# DENN domain containing 5B (Dennd5b), Rattus norvegicus [A0A8I5ZYN4]

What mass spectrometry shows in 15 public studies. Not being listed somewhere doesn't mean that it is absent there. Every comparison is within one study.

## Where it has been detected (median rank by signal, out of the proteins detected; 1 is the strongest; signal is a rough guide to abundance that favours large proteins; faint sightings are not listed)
* liver	no. 1800 of 5200 (2 studies, 240 to 3300)
* medial prefrontal cortex	no. 2400 of 4500 (1 study)
* cultured neuronal cells	no. 3200 of 6300 (1 study)
* PC12 cells	no. 2700 of 3900 (1 study)
* INS-1E cells	no. 4400 of 10000 (1 study)
* spinal cord	no. 4000 of 6700 (2 studies, 3700 to 4200)
* heart	no. 4100 of 6700 (1 study)
* neurointermediate lobe of pituitary	no. 4400 of 7800 (1 study)
* NR8383 cells	no. 4000 of 6000 (1 study)
* hippocampus	no. 5000 of 8500 (2 studies, 4600 to 5300)
* frontal cortex	no. 4600 of 6700 (1 study)

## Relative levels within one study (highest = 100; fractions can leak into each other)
* fractions of INS-1E cells: cytoplasm 100, whole 52, membranes 28, nucleus 21

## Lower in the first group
* Tbx18 transduction vs GFP transduction [neonatal rat ventricular myocytes in culture]: 1.3x (n=5)
* iE-DAP (24 h) vs untreated [rat alveolar macrophage NR8383 cells]: 1.5x (n=4)

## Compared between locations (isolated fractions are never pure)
* cytoplasm vs total lysate [Rattus norvegicus INS-1E cells]: 1.5x higher (n=3)
* membrane fraction vs total lysate [Rattus norvegicus INS-1E cells]: 2.2x lower (n=3)
* nucleus vs total lysate [Rattus norvegicus INS-1E cells]: 2.6x lower (n=3)